RAB23 (RAB23, member RAS oncogene family) in Chlorocebus sabaeus

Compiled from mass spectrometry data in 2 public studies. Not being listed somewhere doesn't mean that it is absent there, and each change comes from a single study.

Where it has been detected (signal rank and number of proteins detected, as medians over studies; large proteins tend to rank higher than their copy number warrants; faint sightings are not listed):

COS-7 cells | no. 2200 of 7900 (1 study)
Vero E6 cells (Chlorocebus sabaeus with Severe acute respiratory syndrome coronavirus 2) | no. 3300 of 6100 (1 study)
Vero E6 cells | no. 3600 of 6100 (1 study)